**A0A287JXM2 – Fructose-bisphosphate aldolase in Hordeum vulgare**

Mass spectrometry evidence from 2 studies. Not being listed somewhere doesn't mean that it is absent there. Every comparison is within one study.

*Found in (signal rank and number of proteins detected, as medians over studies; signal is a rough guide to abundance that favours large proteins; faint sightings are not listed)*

• root: #120 of 1900 (1 study)
• shoot: #260 of 1800 (1 study)
• root tip: #1600 of 3900 (1 study)

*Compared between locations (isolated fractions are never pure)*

• shoot vs root, untreated [Hordeum vulgare]: 1.6-fold lower (n=3)